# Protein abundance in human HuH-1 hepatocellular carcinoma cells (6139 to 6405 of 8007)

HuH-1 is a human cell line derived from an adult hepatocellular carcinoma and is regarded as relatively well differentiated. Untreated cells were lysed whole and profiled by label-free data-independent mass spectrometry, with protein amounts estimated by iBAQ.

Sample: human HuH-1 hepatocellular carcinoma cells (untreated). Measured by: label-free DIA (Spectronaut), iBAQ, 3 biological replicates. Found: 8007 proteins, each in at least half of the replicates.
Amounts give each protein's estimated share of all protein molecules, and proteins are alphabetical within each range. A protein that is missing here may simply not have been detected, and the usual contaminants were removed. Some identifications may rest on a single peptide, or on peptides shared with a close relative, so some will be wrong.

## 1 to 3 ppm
Gene	Protein
ABCC4	ATP-binding cassette sub-family C member 4
ACTMAP	Actin maturation protease
ADCY9	Adenylate cyclase type 9
AGAP3	Arf-GAP with GTPase, ANK repeat and PH domain-containing protein 3
AGO3	Protein argonaute-3
AGRN	Agrin
AKIRIN2	Akirin-2
AKTIP	AKT-interacting protein
ALDH8A1	2-aminomuconic semialdehyde dehydrogenase
ALG13	UDP-N-acetylglucosamine transferase subunit ALG13
ALKBH1	Nucleic acid dioxygenase ALKBH1
AMMECR1	Nuclear protein AMMECR1
ANKRD16	Ankyrin repeat domain-containing protein 16
ANKRD27	Ankyrin repeat domain-containing protein 27
ANKRD39	Ankyrin repeat domain-containing protein 39
AP4E1	AP-4 complex subunit epsilon-1
APBA3	Amyloid-beta A4 precursor protein-binding family A member 3
APOBEC3F	DNA dC->dU-editing enzyme APOBEC-3F
ARHGAP27	Rho GTPase-activating protein 27
ARHGEF35	Rho guanine nucleotide exchange factor 35
ARHGEF5	Rho guanine nucleotide exchange factor 5
ARMCX1	Armadillo repeat-containing X-linked protein 1
ARMH3	Armadillo-like helical domain-containing protein 3
ARNT	Aryl hydrocarbon receptor nuclear translocator
ASMTL	Probable bifunctional dTTP/UTP pyrophosphatase/methyltransferase protein
ASPA	Aspartoacylase
ATF7	Cyclic AMP-dependent transcription factor ATF-7
ATF7IP	Activating transcription factor 7-interacting protein 1
ATG2A	Autophagy-related protein 2 homolog A
ATP11C	Phospholipid-transporting ATPase IG
ATP13A3	Polyamine-transporting ATPase 13A3
ATR	Serine/threonine-protein kinase ATR
B4GALT4	Beta-1,4-galactosyltransferase 4
BAK1	Bcl-2 homologous antagonist/killer
BICD1	Protein bicaudal D homolog 1
BRAF	Serine/threonine-protein kinase B-raf
BTBD2	BTB/POZ domain-containing protein 2
C15orf39	Uncharacterized protein C15orf39
C8orf34	Uncharacterized protein C8orf34
CACUL1	CDK2-associated and cullin domain-containing protein 1
CAMK2B	Calcium/calmodulin-dependent protein kinase type II subunit beta
CAMK4	Calcium/calmodulin-dependent protein kinase type IV
CBX2	Chromobox protein homolog 2
CBX4	E3 SUMO-protein ligase CBX4
CCDC127	Coiled-coil domain-containing protein 127
CCN1	CCN family member 1
CDC25C	M-phase inducer phosphatase 3
CDC42BPA	Serine/threonine-protein kinase MRCK alpha
CDC42EP2	Cdc42 effector protein 2
CDR2L	Cerebellar degeneration-related protein 2-like
CEBPZOS	Protein CEBPZOS
CENPC	Centromere protein C
CENPO	Centromere protein O
CEP76	Centrosomal protein of 76 kDa
CFAP47	Cilia- and flagella-associated protein 47
CHD2	Chromodomain-helicase-DNA-binding protein 2
CHST14	Carbohydrate sulfotransferase 14
CIAO3	Cytosolic iron-sulfur assembly component 3
CLDN6	Claudin-6
CNOT6L	CCR4-NOT transcription complex subunit 6-like
COL12A1	Collagen alpha-1(XII) chain
COL6A3	Collagen alpha-3(VI) chain
COMMD8	COMM domain-containing protein 8
COX16	Cytochrome c oxidase assembly protein COX16 homolog, mitochondrial
CRBN	Protein cereblon
CREG2	Protein CREG2
CTSH	Pro-cathepsin H
CTSS	Cathepsin S
CYB5R4	Cytochrome b5 reductase 4
DAPK1	Death-associated protein kinase 1
DAPK2	Death-associated protein kinase 2
DEF6	Differentially expressed in FDCP 6 homolog
DFFB	DNA fragmentation factor subunit beta
DGKZ	Diacylglycerol kinase zeta
DOCK4	Dedicator of cytokinesis protein 4
ELL	RNA polymerase II elongation factor ELL
ENTPD6	Ectonucleoside triphosphate diphosphohydrolase 6
EPHA5	Ephrin type-A receptor 5
EPN3	Epsin-3
ERN1	Serine/threonine-protein kinase/endoribonuclease IRE1
FAM111A	Serine protease FAM111A
FAM168A	Protein FAM168A
FAM76B	Protein FAM76B
FAM98C	Protein FAM98C
FHIP1B	FHF complex subunit HOOK-interacting protein 1B
FMNL2	Formin-like protein 2
FOXA2	Hepatocyte nuclear factor 3-beta
FRYL	Protein furry homolog-like
FZD6	Frizzled-6
GDE1	Glycerophosphodiester phosphodiesterase 1
GGT7	Glutathione hydrolase 7
GNA12	Guanine nucleotide-binding protein subunit alpha-12
GPR107	Protein GPR107
GPR180	Integral membrane protein GPR180
GPS2	G protein pathway suppressor 2
GPT	Alanine aminotransferase 1
GRPEL2	GrpE protein homolog 2, mitochondrial
GTPBP8	GTP-binding protein 8
HAUS6	HAUS augmin-like complex subunit 6
HDAC8	Histone deacetylase 8
HFE	Hereditary hemochromatosis protein
HSBP1	Heat shock factor-binding protein 1
IBTK	Inhibitor of Bruton tyrosine kinase
IGFBP2	Insulin-like growth factor-binding protein 2
INPP4A	Inositol polyphosphate-4-phosphatase type I A
INTS12	Integrator complex subunit 12
INTS2	Integrator complex subunit 2
INTS9	Integrator complex subunit 9
IRS1	Insulin receptor substrate 1
ITGB4	Integrin beta-4
ITM2B	Integral membrane protein 2B
JAG1	Protein jagged-1
JMJD4	2-oxoglutarate and iron-dependent oxygenase JMJD4
KHDC4	KH homology domain-containing protein 4
KIAA0930	Uncharacterized protein KIAA0930
KIAA1671	Uncharacterized protein KIAA1671
KIDINS220	Kinase D-interacting substrate of 220 kDa
LCK	Tyrosine-protein kinase Lck
LDLRAP1	Low density lipoprotein receptor adapter protein 1
LGALS7	Galectin-7
LGR4	Leucine-rich repeat-containing G-protein coupled receptor 4
LGSN	Lengsin
LRCH4	Leucine-rich repeat and calponin homology domain-containing protein 4
LRG1	Leucine-rich alpha-2-glycoprotein
LZTR1	Leucine-zipper-like transcriptional regulator 1
MED11	Mediator of RNA polymerase II transcription subunit 11
MED23	Mediator of RNA polymerase II transcription subunit 23
MED9	Mediator of RNA polymerase II transcription subunit 9
MEF2B	Myocyte-specific enhancer factor 2B
MGRN1	E3 ubiquitin-protein ligase MGRN1
MICALL1	MICAL-like protein 1
MIGA1	Mitoguardin 1
MINDY1	Ubiquitin carboxyl-terminal hydrolase MINDY-1
MKNK1	MAP kinase-interacting serine/threonine-protein kinase 1
MMRN2	Multimerin-2
MPV17	Mitochondrial inner membrane protein Mpv17
MPV17L2	Mpv17-like protein 2
MRTFA	Myocardin-related transcription factor A
MT-CO3	Cytochrome c oxidase subunit 3
MTF2	Metal-response element-binding transcription factor 2
MTFMT	Methionyl-tRNA formyltransferase, mitochondrial
MTIF3	Translation initiation factor IF-3, mitochondrial
MTMR12	Myotubularin-related protein 12
MTMR9	Myotubularin-related protein 9
MYO5A	Unconventional myosin-Va
MYO5B	Unconventional myosin-Vb
MYO5C	Unconventional myosin-Vc
MZT2A	Mitotic-spindle organizing protein 2A
NCOA4	Nuclear receptor coactivator 4
NEGR1	Neuronal growth regulator 1
NF1	Neurofibromin
NFIB	Nuclear factor 1 B-type
NKIRAS1	NF-kappa-B inhibitor-interacting Ras-like protein 1
NMRAL1	NmrA-like family domain-containing protein 1
NMT2	Glycylpeptide N-tetradecanoyltransferase 2
NPAT	Protein NPAT
NR2C1	Nuclear receptor subfamily 2 group C member 1
NR2F1	COUP transcription factor 1
NT5DC3	5'-nucleotidase domain-containing protein 3
NUDT22	Uridine diphosphate glucose pyrophosphatase NUDT22
OBSL1	Obscurin-like protein 1
OSBPL1A	Oxysterol-binding protein-related protein 1
OSTM1	Osteopetrosis-associated transmembrane protein 1
PALM	Paralemmin-1
PAOX	Peroxisomal N(1)-acetyl-spermine/spermidine oxidase
PARP10	Protein mono-ADP-ribosyltransferase PARP10
PARP9	Protein mono-ADP-ribosyltransferase PARP9
PEDS1	Plasmanylethanolamine desaturase 1
PENK	Proenkephalin-A
PHF1	PHD finger protein 1
PIK3CB	Phosphatidylinositol 4,5-bisphosphate 3-kinase catalytic subunit beta isoform
PIK3R2	Phosphatidylinositol 3-kinase regulatory subunit beta
PIMREG	Protein PIMREG
PLCG2	1-phosphatidylinositol 4,5-bisphosphate phosphodiesterase gamma-2
PLD2	Phospholipase D2
PMS1	PMS1 protein homolog 1
POLG2	DNA polymerase subunit gamma-2
POLR2M	DNA-directed RNA polymerase II subunit GRINL1A
PPP1R3D	Protein phosphatase 1 regulatory subunit 3D
PPP2R5B	Serine/threonine-protein phosphatase 2A 56 kDa regulatory subunit beta isoform
PRKAB2	5'-AMP-activated protein kinase subunit beta-2
PROX1	Prospero homeobox protein 1
PTGR3	Prostaglandin reductase 3
PTPRD	Receptor-type tyrosine-protein phosphatase delta
QSER1	Glutamine and serine-rich protein 1
RAB2B	Ras-related protein Rab-2B
RAB3IP	Rab-3A-interacting protein
RAD9A	Cell cycle checkpoint control protein RAD9A
RECQL5	ATP-dependent DNA helicase Q5
RFX5	DNA-binding protein RFX5
RFXAP	Regulatory factor X-associated protein
RIC8B	Chaperone Ric-8B
RNF14	E3 ubiquitin-protein ligase RNF14
RUNX1	Runt-related transcription factor 1
SBF1	Myotubularin-related protein 5
SBNO2	Protein strawberry notch homolog 2
SCOC	Short coiled-coil protein
SELENON	Selenoprotein N
SENP2	Sentrin-specific protease 2
SESN2	Sestrin-2
SETMAR	Histone-lysine N-methyltransferase SETMAR
SGMS1	Phosphatidylcholine:ceramide cholinephosphotransferase 1
SHB	SH2 domain-containing adapter protein B
SIAE	Sialate O-acetylesterase
SKA3	Spindle and kinetochore-associated protein 3
SLC12A9	Solute carrier family 12 member 9
SLC25A33	Solute carrier family 25 member 33
SLC2A6	Solute carrier family 2, facilitated glucose transporter member 6
SLC30A6	Zinc transporter 6
SLC35D2	Nucleotide sugar transporter SLC35D2
SLC35F6	Solute carrier family 35 member F6
SLC46A1	Proton-coupled folate transporter
SMG6	Telomerase-binding protein EST1A
SMYD4	Protein-lysine N-methyltransferase SMYD4
SNX11	Sorting nexin-11
SNX21	Sorting nexin-21
SORBS1	Sorbin and SH3 domain-containing protein 1
SORT1	Sortilin
SPATA33	Spermatogenesis-associated protein 33
SPEN	Msx2-interacting protein
SPINDOC	Spindlin interactor and repressor of chromatin-binding protein
STXBP1	Syntaxin-binding protein 1
SUPT20H	Transcription factor SPT20 homolog
TAF1C	TATA box-binding protein-associated factor RNA polymerase I subunit C
TAOK2	Serine/threonine-protein kinase TAO2
TAPBPL	Tapasin-related protein
TARBP1	tRNA (guanosine(18)-2'-O)-methyltransferase TARBP1
TBC1D12	TBC1 domain family member 12
TBC1D7	TBC1 domain family member 7
TCF3	Transcription factor E2-alpha
TCIRG1	V-type proton ATPase 116 kDa subunit a 3
TEX2	Testis-expressed protein 2
TGFBRAP1	Transforming growth factor-beta receptor-associated protein 1
THADA	tRNA (32-2'-O)-methyltransferase regulator THADA
THAP12	52 kDa repressor of the inhibitor of the protein kinase
TLK2	Serine/threonine-protein kinase tousled-like 2
TMEM179B	Transmembrane protein 179B
TMEM184C	Transmembrane protein 184C
TMEM259	Membralin
TMEM35B	Transmembrane protein 35B
TMEM63B	Mechanosensitive cation channel TMEM63B
TMEM9B	Transmembrane protein 9B
TPST1	Protein-tyrosine sulfotransferase 1
TRIM3	Tripartite motif-containing protein 3
TRIO	Triple functional domain protein
TRIOBP	TRIO and F-actin-binding protein
TRIT1	tRNA dimethylallyltransferase
TSC22D2	TSC22 domain family protein 2
TSC22D4	TSC22 domain family protein 4
TSPAN9	Tetraspanin-9
TTPAL	Alpha-tocopherol transfer protein-like
TUT1	Speckle targeted PIP5K1A-regulated poly(A) polymerase
TYK2	Non-receptor tyrosine-protein kinase TYK2
UBAC1	Ubiquitin-associated domain-containing protein 1
UBR3	E3 ubiquitin-protein ligase UBR3
UBXN8	UBX domain-containing protein 8
UNK	RING finger protein unkempt homolog
USP34	Ubiquitin carboxyl-terminal hydrolase 34
UVRAG	UV radiation resistance-associated gene protein
VCPKMT	Protein N-lysine methyltransferase METTL21D
ZBTB10	Zinc finger and BTB domain-containing protein 10
ZDHHC13	Palmitoyltransferase ZDHHC13
ZHX1	Zinc fingers and homeoboxes protein 1
ZMYM4	Zinc finger MYM-type protein 4
ZNF280C	Zinc finger protein 280C
ZNF813	Zinc finger protein 813
ZNG1B	Zinc-regulated GTPase metalloprotein activator 1B